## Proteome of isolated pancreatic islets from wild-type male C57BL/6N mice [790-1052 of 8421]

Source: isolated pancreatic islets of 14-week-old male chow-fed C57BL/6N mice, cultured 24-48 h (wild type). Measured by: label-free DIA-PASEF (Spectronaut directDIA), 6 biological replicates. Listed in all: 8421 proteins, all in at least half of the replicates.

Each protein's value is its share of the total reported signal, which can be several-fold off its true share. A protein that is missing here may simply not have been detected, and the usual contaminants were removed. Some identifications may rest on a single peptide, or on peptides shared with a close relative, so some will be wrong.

Psmd14 [O35593] | 0.029%
Eif3k [Q9DBZ5] | 0.029%
Myef2 [Q8C854] | 0.029%
Pdcd6ip [Q9WU78] | 0.029%
Srsf3 [P84104] | 0.029%
Mtco1 [P00397] | 0.029%
Aldh1l2 [Q8K009] | 0.029%
Arfgef3 [Q3UGY8] | 0.029%
Mapre1 [Q61166] | 0.029%
Ascc3 [E9PZJ8] | 0.029%
Tpmt [O55060] | 0.029%
Uqcr10 [Q8R1I1] | 0.029%
Aldh5a1 [Q8BWF0] | 0.029%
Ube2l3 [P68037] | 0.029%
Actr1a [P61164] | 0.029%
Hspa4l [P48722] | 0.029%
Tecr [Q9CY27] | 0.029%
Pyy [Q9EPS2] | 0.029%
Srsf5 [O35326] | 0.029%
C1galt1 [Q9JJ06] | 0.029%
Psma6 [Q9QUM9] | 0.029%
Il12a [P43431] | 0.029%
Myg1 [Q9JK81] | 0.029%
Syt13 [Q9EQT6] | 0.029%
Znf207 [Q9JMD0] | 0.029%
Vgf [Q0VGU4] | 0.029%
Scrn1 [Q9CZC8] | 0.029%
Isca2 [Q9DCB8] | 0.029%
Dynll2 [Q9D0M5] | 0.029%
Acp1 [Q9D358] | 0.029%
Pfdn2 [O70591] | 0.028%
Hspa1b/Hspa1a [P17879] | 0.028%
Map4k1 [P70218] | 0.028%
Ehd1 [Q9WVK4] | 0.028%
Serpinb6 [Q60854] | 0.028%
Cadps [Q80TJ1] | 0.028%
Mettl26 [Q9DCS2] | 0.028%
Ftl1 [P29391] | 0.028%
Rps26 [P62855] | 0.028%
Napg [Q9CWZ7] | 0.028%
Lyplal1 [Q3UFF7] | 0.028%
mt-Nd3 [P03899] | 0.028%
Coasy [Q9DBL7] | 0.028%
Tomm70 [Q9CZW5] | 0.028%
Cyc1 [Q9D0M3] | 0.028%
Snx5 [Q9D8U8] | 0.028%
Tpd52l2 [Q9CYZ2] | 0.028%
Pfkfb2 [P70265] | 0.028%
Rps17 [P63276] | 0.028%
Ufd1 [P70362] | 0.028%
Arfgap3 [Q9D8S3] | 0.028%
Hmgn3 [Q9DCB1] | 0.028%
Srp54 [P14576] | 0.028%
Ndufa6 [Q9CQZ5] | 0.027%
Ndufa5 [Q9CPP6] | 0.027%
Acadsb [Q9DBL1] | 0.027%
Ndufc2 [Q9CQ54] | 0.027%
Uba5 [Q8VE47] | 0.027%
Rpl18a [P62717] | 0.027%
Ehd4 [Q9EQP2] | 0.027%
Gosr2 [O35166] | 0.027%
Oxsr1 [Q6P9R2] | 0.027%
Arpc1a [Q9R0Q6] | 0.027%
Slc38a10 [Q5I012] | 0.027%
Ptges3 [Q9R0Q7] | 0.027%
Anpep [P97449] | 0.027%
Ddrgk1 [Q80WW9] | 0.027%
Cops4 [O88544] | 0.027%
Gmps [Q3THK7] | 0.027%
Serpind1 [P49182] | 0.027%
Itpa [Q9D892] | 0.027%
Dnaja1 [P63037] | 0.027%
Snrnp70 [Q62376] | 0.027%
Golm2 [Q6P2L7] | 0.027%
Dhx32 [Q8BZS9] | 0.027%
Snx6 [Q6P8X1] | 0.027%
Rps23 [P62267] | 0.027%
Txndc12 [Q9CQU0] | 0.027%
Apoh [Q01339] | 0.027%
Ssb [P32067] | 0.027%
Eif1 [P48024] | 0.027%
Prps1 [Q9D7G0] | 0.027%
Rpl30 [P62889] | 0.027%
Plaa [P27612] | 0.027%
Slc7a14 [Q8BXR1] | 0.027%
S100a11 [P50543] | 0.027%
Rala [P63321] | 0.026%
Pdcd5 [P56812] | 0.026%
Tspan8 [Q8R3G9] | 0.026%
Ap1b1 [O35643] | 0.026%
Ppid [Q9CR16] | 0.026%
Atp6v1d [P57746] | 0.026%
Calb1 [P12658] | 0.026%
Ctnnd1 [P30999] | 0.026%
Dnajc5 [P60904] | 0.026%
RTRAF [Q9CQE8] | 0.026%
Ctnnb1 [Q02248] | 0.026%
Ociad2 [Q9D8W7] | 0.026%
Sgsm1 [Q8BPQ7] | 0.026%
Endod1 [Q8C522] | 0.026%
Ndufb11 [O09111] | 0.026%
Bpnt2 [Q80V26] | 0.026%
Sec11a [Q9R0P6] | 0.026%
Slc25a11 [Q9CR62] | 0.026%
Uchl5 [Q9WUP7] | 0.026%
Glod4 [Q9CPV4] | 0.026%
Khdrbs1 [Q60749] | 0.026%
Rtcb [Q99LF4] | 0.026%
Epb41l3 [Q9WV92] | 0.026%
Rab37 [Q9JKM7] | 0.025%
Abhd14b [Q8VCR7] | 0.025%
Tsn [Q62348] | 0.025%
Vps13c [Q8BX70] | 0.025%
Hacd3 [Q8K2C9] | 0.025%
Ehd3 [Q9QXY6] | 0.025%
Ipo5 [Q8BKC5] | 0.025%
Ap2m1 [P84091] | 0.025%
Rpl8 [P62918] | 0.025%
Rars1 [Q9D0I9] | 0.025%
Lpl [P11152] | 0.025%
Tbcb [Q9D1E6] | 0.025%
Rpl32 [P62911] | 0.025%
Aimp1 [P31230] | 0.025%
Dynlrb1 [P62627] | 0.025%
Iars2 [Q8BIJ6] | 0.025%
Dnajb9 [Q9QYI6] | 0.025%
Ndufv3 [Q8BK30] | 0.025%
Kpnb1 [P70168] | 0.025%
Cotl1 [Q9CQI6] | 0.025%
Prpf19 [Q99KP6] | 0.025%
Msi2 [Q920Q6] | 0.025%
Vps35 [Q9EQH3] | 0.025%
Suox [Q8R086] | 0.025%
Ppm1g [Q61074] | 0.025%
Dpp3 [Q99KK7] | 0.025%
Pitrm1 [Q8K411] | 0.025%
Pgd [Q9DCD0] | 0.025%
Sfxn3 [Q91V61] | 0.025%
Dnaja4 [Q9JMC3] | 0.025%
Alyref [O08583] | 0.024%
Dusp3 [Q9D7X3] | 0.024%
Gdap1l1 [Q8VE33] | 0.024%
Psmd8 [Q9CX56] | 0.024%
Anp32b [Q9EST5] | 0.024%
Eftud2 [O08810] | 0.024%
Itih3 [Q61704] | 0.024%
Guk1 [Q64520] | 0.024%
Dctn4 [Q8CBY8] | 0.024%
Sar1a [P36536] | 0.024%
Dhdh [Q9DBB8] | 0.024%
Atp6ap2 [Q9CYN9] | 0.024%
Atp5f1e [P56382] | 0.024%
Aak1 [Q3UHJ0] | 0.024%
Psmd6 [Q99JI4] | 0.024%
Sphkap [Q6NSW3] | 0.024%
Aco1 [P28271] | 0.024%
Tom1 [O88746] | 0.024%
Opa1 [P58281] | 0.024%
Dctn1 [O08788] | 0.024%
Lrpprc [Q6PB66] | 0.024%
Ufl1 [Q8CCJ3] | 0.024%
Ssbp1 [Q9CYR0] | 0.024%
Rbbp4 [Q60972] | 0.024%
Taf6l [Q8R2K4] | 0.024%
Rpl21 [O09167] | 0.024%
Gmpr [Q9DCZ1] | 0.024%
Ola1 [Q9CZ30] | 0.024%
Snrpg [P62309] | 0.024%
Tpp2 [Q64514] | 0.024%
Rab39b [Q8BHC1] | 0.024%
Srsf10 [Q9R0U0] | 0.024%
Sgta [Q8BJU0] | 0.024%
Nono [Q99K48] | 0.023%
Psmb5 [O55234] | 0.023%
Ndufv1 [Q91YT0] | 0.023%
Psip1 [Q99JF8] | 0.023%
Timm50 [Q9D880] | 0.023%
Txnl4b [Q8BUH1] | 0.023%
Caprin1 [Q60865] | 0.023%
Acaa1a [Q921H8] | 0.023%
Tor1aip1 [Q921T2] | 0.023%
Nudt5 [Q9JKX6] | 0.023%
Gnaz [O70443] | 0.023%
Psmd5 [Q8BJY1] | 0.023%
Cda [P56389] | 0.023%
Twf1 [Q91YR1] | 0.023%
G6pdx [Q00612] | 0.023%
Babam1 [Q3UI43] | 0.023%
Dap [Q91XC8] | 0.023%
Suclg1 [Q9WUM5] | 0.023%
Pfdn1 [Q9CWM4] | 0.023%
Numa1 [E9Q7G0] | 0.023%
Fahd2a [Q3TC72] | 0.023%
Nipsnap1 [O55125] | 0.023%
Gstm2 [P15626] | 0.023%
Idh3g [P70404] | 0.023%
Dcps [Q9DAR7] | 0.023%
Srp9 [P49962] | 0.023%
Txndc17 [Q9CQM5] | 0.023%
Vamp2 [P63044] | 0.023%
Aldh4a1 [Q8CHT0] | 0.023%
Pcyox1 [Q9CQF9] | 0.023%
Ccdc47 [Q9D024] | 0.022%
Brd9 [Q3UQU0] | 0.022%
Rpl27a [P14115] | 0.022%
Snrpa1 [P57784] | 0.022%
Arpc5l [Q9D898] | 0.022%
Hexb [P20060] | 0.022%
Hsph1 [Q61699] | 0.022%
Creg1 [O88668] | 0.022%
Smap2 [Q7TN29] | 0.022%
Ppa2 [Q91VM9] | 0.022%
Sec14l1 [A8Y5H7] | 0.022%
Sec16a [E9QAT4] | 0.022%
Mesd [Q9ERE7] | 0.022%
Lrrc47 [Q505F5] | 0.022%
Metap2 [O08663] | 0.022%
Bclaf1 [Q8K019] | 0.022%
Mcfd2 [Q8K5B2] | 0.022%
Slc25a22 [Q9D6M3] | 0.022%
Cmpk2 [Q3U5Q7] | 0.022%
Timm13 [P62075] | 0.022%
Slc7a2 [P18581] | 0.022%
Ahsa1 [Q8BK64] | 0.022%
H1-3 [P43277] | 0.022%
Gmppa [Q922H4] | 0.022%
Snx1 [Q9WV80] | 0.022%
Itih4 [A6X935] | 0.022%
Nckap1 [P28660] | 0.022%
Bace2 [Q9JL18] | 0.022%
Scly [Q9JLI6] | 0.022%
Hnrnpul1 [Q8VDM6] | 0.022%
Naxd [Q9CZ42] | 0.022%
Abracl [Q4KML4] | 0.022%
Fuom [Q8R2K1] | 0.022%
Pgp [Q8CHP8] | 0.022%
Psmd13 [Q9WVJ2] | 0.022%
Qdpr [Q8BVI4] | 0.022%
Uqcr11 [Q9CPX8] | 0.022%
Glb1 [P23780] | 0.022%
Ppp5c [Q60676] | 0.022%
Arpc4 [P59999] | 0.022%
Sarnp [Q9D1J3] | 0.021%
Gstz1 [Q9WVL0] | 0.021%
Sv2a [Q9JIS5] | 0.021%
Rufy3 [Q9D394] | 0.021%
Scp2 [P32020] | 0.021%
Ier3ip1 [Q9CR20] | 0.021%
Golph3 [Q9CRA5] | 0.021%
Rpl35 [Q6ZWV7] | 0.021%
Arsb [P50429] | 0.021%
Vim [P20152] | 0.021%
Apool [Q78IK4] | 0.021%
Nup93 [Q8BJ71] | 0.021%
Twsg1 [Q9EP52] | 0.021%
Them4 [Q3UUI3] | 0.021%
Trmt112 [Q9DCG9] | 0.021%
Eif2s3x [Q9Z0N1] | 0.021%
Flt4 [P35917] | 0.021%
Comt [O88587] | 0.021%
Anxa7 [Q07076] | 0.021%
Rpl22l1 [Q9D7S7] | 0.021%
Pdyn [O35417] | 0.021%